## riok-1 Serine/threonine-protein kinase RIO1, Caenorhabditis elegans

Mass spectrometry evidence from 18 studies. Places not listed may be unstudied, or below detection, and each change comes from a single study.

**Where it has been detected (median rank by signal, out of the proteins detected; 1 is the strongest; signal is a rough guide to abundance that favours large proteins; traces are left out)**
- L4 larva — #2100 of 6000 (1 study)
- gonad — #1500 of 2700 (1 study)
- young adult — #2100 of 5200 (2 studies, 2100 to 2200)
- whole body — #2700 of 5200 (6 studies, 1300 to 3700)
- whole organism — #2500 of 4500 (5 studies, 1400 to 3100)
- whole animal — #2900 of 5000 (3 studies, 2000 to 2900)

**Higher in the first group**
- whole adult Caenorhabditis elegans worms fed E. coli HT115 | ncl-1 RNAi vs control RNAi at adult day 6 | 1.8× (n=5)
- whole adult Caenorhabditis elegans worms fed E. coli HT115 | ncl-1 RNAi vs control RNAi at adult day 12 | 1.5× (n=5)

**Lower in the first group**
- insoluble fraction of lysate from non-synchronized hsp-17 deletion Caenorhabditis elegans heated at 37 °C | added Sip1 vs no added chaperone | 1.8× (n=4)
- whole adult C. elegans worms | day 5 vs day 1 of adulthood, wild type | 2× (n=4)
- whole adult C. elegans worms | daf-2(e1370) vs wild type, both at day 15 of adulthood | 2.9× (n=4)
- whole adult Caenorhabditis elegans worms fed E. coli HT115 | tif-1A RNAi vs control RNAi at adult day 12 | 2× (n=5)
- whole 4-day-old adult Caenorhabditis elegans EG1285 unc-47p::GFP GABAergic reporter worms | 200 µg/mL silica nanoparticles vs water mock control | 2.6× (n=6)

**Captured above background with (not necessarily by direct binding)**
- oligo(dT) pull-downs from young adult vhl-1(ok161) mutant Caenorhabditis elegans worms | UV-crosslinked vs non-crosslinked oligo(dT) capture, vhl-1(ok161) mutant | quantified only in vhl-1 crosslinked (n=2)

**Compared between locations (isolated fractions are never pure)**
- Caenorhabditis elegans | gonad vs intestine, tissue pooled from five worms | quantified only in gonad, 5 worms (n=4)